PGRMC2 – Progesterone receptor membrane component 2 in Sus scrofa [A0A8W4FA00]

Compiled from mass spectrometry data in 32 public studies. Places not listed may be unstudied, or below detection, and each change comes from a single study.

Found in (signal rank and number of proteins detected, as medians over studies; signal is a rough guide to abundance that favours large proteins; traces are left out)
caudate nucleus: no. 440 of 5100 (1 study)
pancreatic ductal organoids: no. 600 of 8300 (1 study)
pancreas: no. 550 of 6500 (2 studies, 530 to 580)
longissimus dorsi muscle: no. 660 of 5100 (1 study)
lung: no. 770 of 6100 (1 study)
pituitary gland: no. 800 of 6400 (1 study)
oocytes: no. 420 of 1700 (1 study)
anterior pituitary cells: no. 990 of 6400 (1 study)
cerebral cortex: no. 920 of 4600 (1 study)
fermented sausage (Sus scrofa with Lactococcus lactis): no. 600 of 1900 (1 study)
left ventricle: no. 1000 of 5000 (1 study)
right ventricle: no. 1200 of 5000 (1 study)
skeletal muscle: no. 460 of 780 (1 study)
artery: no. 800 of 2100 (1 study)
lung: no. 990 of 2800 (2 studies, 280 to 1700)
left atrium: no. 1500 of 5200 (1 study)
sperm: no. 740 of 1300 (1 study)
heart: no. 1000 of 2400 (1 study)
heart: no. 770 of 1400 (1 study)
granulosa cells: no. 1300 of 3700 (2 studies, 470 to 2200)
right atrium: no. 1600 of 5200 (1 study)
skeletal muscle: no. 1300 of 3000 (1 study)
vocal fold: no. 1000 of 1600 (1 study)
liver: no. 1600 of 3700 (2 studies, 1200 to 2000)
endometrium: no. 1900 of 5100 (1 study)
heart left ventricle: no. 1600 of 3500 (1 study)
lung upper lobe: no. 1600 of 2900 (1 study)
lung lower lobe: no. 1700 of 3200 (1 study)
peripheral blood mononuclear cells: no. 1700 of 2800 (1 study)
airway leukocytes: no. 1600 of 2400 (1 study)

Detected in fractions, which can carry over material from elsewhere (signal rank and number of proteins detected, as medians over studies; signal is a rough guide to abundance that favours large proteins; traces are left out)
liver, microsomes: no. 160 of 1800 (1 study)
gastric parietal cells, stimulation-associated vesicles: no. 610 of 2400 (1 study)

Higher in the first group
240 days vs 60 days of age [backfat of Ningxiang barrow pigs]: 1.3x (n=3)
6 months vs 0 months old, small-body Lijiang pigs [longissimus dorsi muscle of small-body Lijiang pigs]: 1.6x (n=3)